CTHT_0002400, Exportin-1 C-terminal domain-containing protein, Chaetomium thermophilum

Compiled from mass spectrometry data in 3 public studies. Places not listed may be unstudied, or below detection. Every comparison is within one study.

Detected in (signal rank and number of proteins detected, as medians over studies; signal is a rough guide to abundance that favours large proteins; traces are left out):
mycelium [no. 180 of 3700 (1 study)]
cultured cells [no. 480 of 5000 (1 study)]

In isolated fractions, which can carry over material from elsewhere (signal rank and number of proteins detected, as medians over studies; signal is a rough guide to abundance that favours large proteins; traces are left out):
cultured cells, high-molecular-weight SEC fractions [no. 660 of 3000 (1 study)]